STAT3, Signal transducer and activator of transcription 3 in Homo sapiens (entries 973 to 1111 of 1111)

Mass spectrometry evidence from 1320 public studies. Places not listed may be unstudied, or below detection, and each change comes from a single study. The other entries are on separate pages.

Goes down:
human KOLF2.1J iPSCs differentiated into neurons in culture | day 7 of neuronal differentiation vs undifferentiated iPSCs | 8.8x (n=5)
human KOLF2.1J iPSCs differentiated into neurons in culture | day 10 of neuronal differentiation vs undifferentiated iPSCs | 8.1x (n=5)
human KOLF2.1J iPSCs differentiated into neurons in culture | day 14 of neuronal differentiation vs undifferentiated iPSCs | 8.2x (n=5); this study has 2 more such comparisons
human NGN3-inducible iPSC-derived neurons (NGN3m line) differentiated in culture | day 3 vs day 0 of doxycycline-induced NGN3 differentiation | 1.9x (n=3)
human NGN3-inducible iPSC-derived neurons (NGN3m line) differentiated in culture | day 5 vs day 0 of doxycycline-induced NGN3 differentiation | 1.8x (n=3)
human iPSC-derived (KOLF2.1J) neurons differentiated for 21 days | HSV-1 (MOI 0.1, 5 days) vs mock infection | 2x (n=3)
human iPSC-derived (KOLF2.1J) neurons differentiated for 21 days | HSV-1 (MOI 1, 5 days) vs mock infection | 1.9x (n=3)
human Ff-I01 iPSCs differentiated into hepatocyte-like cells in 2D culture | day 4 of differentiation vs day 0 iPSCs | 2x (n=2)
human Ff-I01 iPSCs differentiated into hepatocyte-like cells in 2D culture | day 7 of differentiation vs day 0 iPSCs | 2.1x (n=3)
human Ff-I01 iPSCs differentiated into hepatocyte-like cells in 2D culture | day 9 of differentiation vs day 0 iPSCs | 2.9x (n=3)
human Ff-I01 iPSCs differentiated into hepatocyte-like cells in 2D culture | day 11 of differentiation vs day 0 iPSCs | 3.5x (n=3); this study has 3 more such comparisons
human JMSU1 bladder cancer cells | erdafitinib-resistant vs parental | 2.2x (n=3)
human LNCaP prostate cancer cells vs human RWPE-1 benign prostate epithelial cells | LNCaP prostate cancer cells vs benign RWPE-1 cells, both in MEM | 2.4x (n=3)
human LNCaP cells | compound T (48 h) vs DMSO | 1.7x (n=3)
human LUHMES cells differentiated towards neurons in culture | day 15 of differentiation vs day 0, wild type | 1.6x (n=3)
human MDA-MB-231 breast cancer cells | Melbourne Medium vs conventional DMEM, both in 2D culture | 2.5x (n=4)
WHO grade I meningioma tumour tissue from patients | formalin-fixed paraffin-embedded vs fresh frozen preservation | 2.4x (n=8)
human MM.1S multiple myeloma cells | E14 (1 µM, 18 h) vs DMSO | 2.2x (n=4)
CD14+ monocytes purified from human peripheral blood and cultured 4 h in RPMI with 5% FCS | LPS (100 ng/ml, 4 h) vs unstimulated | 3.6x (n=5)
3D neural stem cell spheroids derived from human SBAD2 iPSCs by neural induction vs human SBAD2 induced pluripotent stem cells | day 21 neural stem cells vs day 0 iPSCs | 1.5x (n=5)
cytosol of neutrophils from human blood | neutrophils from G-CSF-treated donors vs healthy donors | 7.1x (n=3)
human PaTu-8902 pancreatic cancer cells | 500 nM brequinar (7 days) vs DMSO | 1.4x (n=3)
human PaTu-8902 pancreatic cancer cells | 5 uM brequinar (7 days) vs DMSO | 1.5x (n=3)
human PC3 prostate cancer cells vs human RWPE-1 benign prostate epithelial cells | PC3 prostate cancer cells vs benign RWPE-1 cells, both in MEM | 4.2x (n=3)
human RD embryonal rhabdomyosarcoma cells | STAU1 knockdown vs control | 1.7x (n=3)
human RWPE-1 benign prostate epithelial cells | KSFM vs MEM culture medium in RWPE-1 cells | 1.8x (n=3)
in vitro differentiated human SGBS adipocytes | 10 µM TBBPA vs DMSO (8 days) | 2.6x (n=4)
in vitro differentiated human SGBS adipocytes | 10 µM TCBPA vs DMSO (8 days) | 1.7x (n=4)
human SH-SY5Y neuroblastoma cells | differentiated vs undifferentiated, wild type | 1.5x (n=3)
sputum of adults and adolescents | primary ciliary dyskinesia vs cystic fibrosis before therapy | 1.9x (n=29)
human pluripotent stem cells differentiating into cerebral organoids | 4 days vs 0 min of differentiation | 1.5x (n=4)
human pluripotent stem cells differentiating into cerebral organoids | 8 days vs 0 min of differentiation | 1.6x (n=4)
patient-derived SU-DIPGXIII diffuse midline glioma cells | FB23-2 (8 µM, 24 h) vs DMSO | 9.1x (n=3)
postoperative abdominal drain fluid from patients after pancreatic surgery | postoperative leakage vs no leakage, day 1 after surgery | 1.6x (n=14)
culture supernatant of human THP-1 cells | TNF plus cycloheximide (24 h) vs before treatment | 3.1x (n=4)
PMA-differentiated human THP-1 macrophages | MVA infection (12 h) vs mock-infected (12 h) | 1.8x (n=2)
PMA-differentiated human THP-1 macrophages | MVA infection with cytosine arabinoside (12 h) vs mock-infected (12 h) | 1.9x (n=2)
PMA-differentiated human THP-1 macrophages vs human THP-1 cells | PMA-differentiated M0 macrophages vs undifferentiated THP-1 monocytes | 1.6x (n=3)
human U251 glioblastoma cells under continuous temozolomide treatment | temozolomide for 3 days vs untreated | 1.6x (n=5)
human U251 glioblastoma cells under continuous temozolomide treatment | temozolomide for 6 days vs untreated | 2.5x (n=5)
human U251 glioblastoma cells under continuous temozolomide treatment | temozolomide for 10 days vs untreated | 1.6x (n=5)
human U251 glioblastoma cells under continuous temozolomide treatment | temozolomide for 21 days vs untreated | 1.6x (n=5)
chromatin fraction of human U2OS cells | H2O2 (60 min) vs untreated | 2.6x (n=4)
human UM-Chor1 chordoma cells expressing Cas9 | TBXT-inhibiting DARPin D4 vs control DARPin E3_5, both with non-targeting sgRNA | 2x (n=3)
human UM-Chor1 chordoma cells expressing Cas9 | TBXT-inhibiting DARPin D4 vs control DARPin E3_5, both with IGFBP3 knockout | 2.1x (n=3)

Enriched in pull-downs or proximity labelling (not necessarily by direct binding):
glutathione-Sepharose pull-downs from human 293T cell lysate | GST-Spike tail (1237-1273) pull-down vs GST alone | 100x (n=3)
co-immunoprecipitates from transfected human cells | IL-12alpha co-IP vs empty vector, both UV-irradiated | 2.9x (n=3)
co-immunoprecipitates from transfected human cells | IL-23alpha co-IP vs empty vector, both UV-irradiated | 3x (n=3)
streptavidin pull-downs from human cells expressing miniTurbo-OPTN-GFP | biotin labeling vs no biotin, both after bafilomycin A1 pretreatment | 13x (n=4)
streptavidin pull-downs of biotinylated proteins from fixed human cultured cells | 45S rRNA FISH+ labeling vs control | 3.7x (n=3)
BioID streptavidin pull-downs of BirA*-GR from human Flp-In T-REx 293 cells vs streptavidin pull-downs of BirA* control from human Flp-In T-REx 293 cells | BirA*-GR pull-down vs BirA* alone, both vehicle-treated | 5.2x (n=2)
streptavidin BioID pull-downs from human HEK293 T-REx Flp-In cells | METTL3-BirA* (C-terminal) pull-down vs NLS-BirA* | 2.5x (n=4)
streptavidin pull-downs of biotinylated proteins from human HEK293 Flp-In T-REx cells carrying BirA*-FLAG-HDLBP | BirA*-FLAG-HDLBP induced (doxycycline) vs uninduced, both with biotin | quantified only in HDLBP BioID (n=2)
streptavidin pull-downs of biotinylated proteins from human Flp-In T-REx HEK293 cells | TurboID-SCAPER pull-down vs untagged cells, both with combretastatin A4 | 3x (n=2)
streptavidin pull-downs of biotinylated proteins from human HEK293T cells | N-terminal BirA-PAX3-FOXO1 proximity labelling vs BirA alone | 3.1x (n=4)
streptavidin pull-downs of biotinylated proteins from human HEK293T cells | C-terminal BirA-PAX3-FOXO1 proximity labelling vs BirA alone | 3.3x (n=4)
streptavidin pull-downs of biotin-labelled proteins from MALT1-knockout Jurkat cells reconstituted with UltraID constructs | UltraID-MALT1 wild type vs UltraID-P2A-MALT1 control | quantified only in UltraID-MALT1 wt (n=3)
RIME pull-downs from human LNCaP prostate cancer cells | ARNTL pull-down vs IgG, cells in FBS | 2.3x (n=4)
RIME pull-downs from human LNCaP prostate cancer cells | ARNTL pull-down vs IgG, cells treated with enzalutamide for 48 h | 2.4x (n=4)
streptavidin BioID pull-downs from human LX-2 hepatic stellate cells | BirA-TAZ pull-down vs BirA empty | 4.6x (n=3)
RIME pull-downs from human MCF-7 cells | TRIM24 pull-down vs IgG | 2.2x (n=4)
anti-FLAG pull-downs from human MDA-MB-231 cells | Flag-UBL3 pull-down vs Flag-UBL3 C113/114A mutant pull-down | 6.3x (n=3)
streptavidin pull-downs of biotinylated proteins from human MRC-5/hTERT lung fibroblasts expressing TurboID fusions | IFNAR2-TurboID vs Lyn11-GFP-TurboID, no IFN-α2 | 2.9x (n=3)
streptavidin pull-downs of biotinylated proteins from human MRC-5/hTERT lung fibroblasts expressing TurboID fusions | IFNAR2-TurboID vs Lyn11-GFP-TurboID, both with IFN-α2 for 20 min | 2.1x (n=3)
streptavidin pull-downs of biotinylated proteins from human MRC-5/hTERT lung fibroblasts expressing TurboID fusions | STAT1-TurboID vs TurboID-GFP, no IFN-α2 | 3.6x (n=3)
streptavidin pull-downs of biotinylated proteins from human MRC-5/hTERT lung fibroblasts expressing TurboID fusions | STAT1-TurboID vs TurboID-GFP, both with IFN-α2 for 20 min | 3.9x (n=3)
streptavidin pull-downs of biotinylated proteins from human MRC-5/hTERT lung fibroblasts expressing TurboID fusions | STAT1-TurboID vs TurboID-GFP, both with IFN-α2 for 120 min | 3.2x (n=3)
StcE E447D mucin pull-downs from human OVCAR-3 ovarian cancer cell lysate vs human OVCAR-3 ovarian cancer cell lysate | StcE E447D pull-down vs unenriched lysate | 14x (n=3)
KMT2A-rearranged B-cell precursor acute lymphoblastic leukemia patient-derived xenograft cells isolated from spleens of NSG mice | surface biotinylation pull-down vs non-biotinylated control | 2.5x (n=11)
streptavidin pull-downs from human SH-SY5Y cells stably expressing myc-APEX2-CCNF | APEX2-CCNF biotinylation with biotin-phenol vs without biotin-phenol | 2.6x (n=3)
pull-downs from human primary CD4+ T cells differentiated in culture into Th17 cells | anti-phospho-STAT3 (Y705) pull-down vs IgG control pull-down, scrambled siRNA | 380x (n=4)
streptavidin pull-downs from human U2OS cell lines stably expressing TurboID constructs | TurboID-PML wild type vs TurboID alone | 5.7x (n=3)
streptavidin pull-downs from human U2OS cell lines stably expressing TurboID constructs | TurboID-PML 3MAS mutant vs TurboID alone | 11x (n=3)

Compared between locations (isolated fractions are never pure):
guanidine-HCl extracts of thoracic aortic aneurysm tissue from patients | heparin cation exchange peak vs protein extract | 2.6x lower (n=4)
extracellular vesicles isolated by density gradient from postmortem brain tissue of individuals with Alzheimer's disease | density fraction 4 (endo-lysosomal-enriched EVs) vs fraction 1 (plasma membrane-enriched EVs) | 5.7x higher (n=8)
extracellular vesicles isolated by density gradient from postmortem brain tissue of individuals with Alzheimer's disease | density fraction 8 vs fraction 1 | 8.8x higher (n=5)
Homo sapiens CD4+ T cells | nucleus vs cytosol, resting cells | 5.9x lower (n=3)
Homo sapiens CD4+ T cells | membrane/organelle fraction vs cytosol, resting cells | 2.9x lower (n=3)
Homo sapiens cultured cells | nucleus vs cytoplasm in mock-infected cells | 18x lower (n=4)
laser-capture microdissected formalin-fixed lung tissue from humans | epithelium overlying fibroblastic foci vs IPF alveoli | 2.4x higher (n=11)
Homo sapiens | fibroblasts vs embryonic stem cells | 1.6x lower (n=3)
laser-capture microdissected formalin-fixed lung tissue from humans | fibroblastic foci vs IPF alveoli | 7.5x higher (n=12)
Homo sapiens | foreskin fibroblasts vs HS980 embryonic stem cells | 1.3x higher (n=3)
Homo sapiens foreskin fibroblasts | nuclear vs cytoplasmic fraction, mock-infected | 5.2x lower (n=3)
Homo sapiens | immortalized HCMEC/D3 cells vs primary HBMVEC | 1.7x lower (n=3)
Homo sapiens | HCT116 vs HCT15 cells, both with BSA vehicle | 2.1x lower (n=6)
human HEK293T cells expressing cleavable epitope-tagged REEP5 | microsomes vs cell lysate | 1.4x lower (n=3)
Homo sapiens | hepatic stellate cells vs hepatocytes | 2.2x lower (n=3)
Homo sapiens | HUVECs vs iPSCs | 2.4x higher (n=3)
Homo sapiens | hiPS cells vs HEK293 cells, both carrying inducible KRAB-dCas9 | 5.9x higher (n=3)
Homo sapiens | KURAMOCHI vs OVSAHO cells | 1.6x higher (n=6)
Homo sapiens | KURAMOCHI vs NIHOVCAR3 cells | 1.6x higher (n=6)
sorted cells of the IDH1-mutant astrocytoma-derived line LGG275 after growth factor withdrawal | CD44-negative GLAST-negative oligodendrocyte-like cells vs CD44-positive GLAST-positive astrocyte-like cells | 1.6x lower (n=3)
Homo sapiens | liver sinusoidal endothelial cells vs hepatocytes | 2.4x lower (n=3)
Homo sapiens | low-density vs normal-density neutrophils, both from G-CSF-treated donors | 5x higher (n=6)
human neural stem cells | nucleus vs whole cell input | 1.8x lower (n=4)
human neural stem cells | nucleus vs cytosol | 2x lower (n=4)
Homo sapiens | hSYN1::dTomato+ neurons vs SOX2::EGFP+ progenitors at day 120 | 1.8x lower (n=3)
Homo sapiens | RKO cells vs iPSCs | 1.5x lower (n=3)

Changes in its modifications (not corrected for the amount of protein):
K244 acetylation (P40763): human HAP1 cells | HDAC3 knockout with catalytically inactive HDAC3 vs wild type | 1.5x lower (n=3)
K290 acetylation (P40763): human HAP1 cells | HDAC3 knockout with catalytically inactive HDAC3 vs wild type | 1.5x lower (n=3)
K348 acetylation (P40763): human HAP1 cells | HDAC3 knockout with catalytically inactive HDAC3 vs wild type | 2.1x lower (n=3)
K370 acetylation (P40763): human HAP1 cells | HDAC3 knockout with catalytically inactive HDAC3 vs wild type | 1.5x lower (n=3)
K383 acetylation (P40763): human HAP1 cells | HDAC3 knockout with catalytically inactive HDAC3 vs wild type | 1.6x lower (n=3)
K626 ubiquitylation (GlyGly on lysine) (P40763): left atrial appendage tissue of patients undergoing cardiac valve surgery | atrial fibrillation vs sinus rhythm | 3x lower (n=3)
K685 acetylation (P40763): human HAP1 cells | HDAC3 knockout with catalytically inactive HDAC3 vs wild type | 1.7x lower (n=3)
S691 phosphorylation (P40763): human PANC-1 pancreatic carcinoma cells | vvDD-IL2 vaccinia virus infection vs mock | 2.2x higher (n=4)
S701 phosphorylation (P40763): human cardiac myocytes (HCM) in culture | 10% serum (10 min) vs untreated | 5.9x higher (n=4)
S701 phosphorylation (P40763): human HaCaT cells | 10% serum (10 min) vs untreated | 47x higher (n=4)
S701 phosphorylation (P40763): human ML-1 cells | 10% serum (10 min) vs untreated | 94x higher (n=4)
S701 phosphorylation (P40763): differentiated human SGBS adipocytes at day 12 vs human SGBS preadipocytes | differentiated adipocytes (solvent) vs preadipocytes | 3.2x higher (n=4)
S727 phosphorylation (P40763): human BT-474 cells | 10% serum (10 min) vs untreated | 1.5x higher (n=4)
S727 phosphorylation (P40763): human DLD-1 cells | 10% serum (10 min) vs untreated | 2x higher (n=4)
S727 phosphorylation (P40763): human HaCaT cells | 10% serum (10 min) vs untreated | 1.8x higher (n=4)
S727 phosphorylation (P40763): human HepG2 cells | 10% serum (10 min) vs untreated | 2x higher (n=4)
S727 phosphorylation (P40763): human RPE-1 retinal pigment epithelial cells | kinase-dead DYRK1A(K188R)-SFB vs wild-type DYRK1A-SFB overexpression | 1.5x higher (n=4)
S727 phosphorylation (P40763): differentiated human SGBS adipocytes at day 12 | 2 µM rosiglitazone vs solvent control | 8.7x higher (n=4)
S727 phosphorylation (P40763): differentiated human SGBS adipocytes at day 12 vs human SGBS preadipocytes | differentiated adipocytes (solvent) vs preadipocytes | 4x lower (n=4)
S727 phosphorylation (P40763): human skin-derived mast cells cultured from skin | SCF (8 min) vs untreated | 3.3x higher (n=3)
S727 phosphorylation (P40763): human skin-derived mast cells cultured from skin | SCF (30 min) vs untreated | 2.7x higher (n=3)
S727 phosphorylation (P40763): human skin-derived mast cells cultured from foreskin tissue | SCF (8 min) vs untreated | 3.3x higher (n=3)
S727 phosphorylation (P40763): human skin-derived mast cells cultured from foreskin tissue | SCF (30 min) vs untreated | 2.7x higher (n=3)
S727 phosphorylation (P40763): human T24 bladder cancer cells | hypoxia and glucose deprivation vs normoxia and glucose-replete | 3.7x lower (n=3)
T714 phosphorylation (P40763): human HCT116 cells | Salmonella infection (30 min) vs uninfected | 2.6x higher (n=3)
T714 phosphorylation (P40763): human HCT116 cells | Salmonella infection for 2 h vs 30 min | 2.4x lower (n=3)
T721 phosphorylation (P40763): human HepG2 cells | 10% serum (10 min) vs untreated | 16x higher (n=4)
Y705 phosphorylation (P40763): human cardiac myocytes (HCM) in culture | 10% serum (10 min) vs untreated | 2x lower (n=4)
Y705 phosphorylation (P40763): human H1975 lung adenocarcinoma cells | osimertinib-resistant AZR3 vs sensitive parental, both DMSO-treated | 1.6x lower (n=3)
Y705 phosphorylation (P40763): human H1975 lung adenocarcinoma cells | osimertinib-resistant AZR4 vs sensitive parental, both DMSO-treated | 2.5x lower (n=3)
Y705 tyrosine phosphorylation (P40763): human HBL1 B-cell lymphoma cells | CSK inhibitor (120 min) vs DMSO | 2.2x higher (n=3)
Y705 phosphorylation (P40763): human HMEC-1 microvascular endothelial cells | calcium ionophore-derived EVs (30 min) vs PBS | 5.3x higher (n=3)
Y705 phosphorylation (P40763): differentiated human SGBS adipocytes at day 12 vs human SGBS preadipocytes | differentiated adipocytes (solvent) vs preadipocytes | 3.4x higher (n=4)
Y705 phosphorylation (P40763): human skin-derived mast cells cultured from skin | SCF (8 min) vs untreated | quantified only in SCF 8 min (n=3)
Y705 phosphorylation (P40763): human skin-derived mast cells cultured from skin | SCF (30 min) vs untreated | quantified only in SCF 30 min (n=3)
Y705 phosphorylation (P40763): human skin-derived mast cells cultured from foreskin tissue | SCF (8 min) vs untreated | quantified only in SCF 8 min (n=3)
Y705 phosphorylation (P40763): human skin-derived mast cells cultured from foreskin tissue | SCF (30 min) vs untreated | quantified only in SCF 30 min (n=3)
Y705 phosphotyrosine (P40763): human TMD8 lymphoma cells expressing BTK | BTK L528W vs wild-type BTK, both DMSO-treated | 1.5x higher (n=2)
Y705 phosphotyrosine (P40763): human TMD8 lymphoma cells expressing BTK | pirtobrutinib vs DMSO in wild-type BTK cells | 2.3x higher (n=2)
Y705 phosphotyrosine (P40763): human TMD8 lymphoma cells expressing BTK | pirtobrutinib vs DMSO in BTK L528W cells | 2x higher (n=3)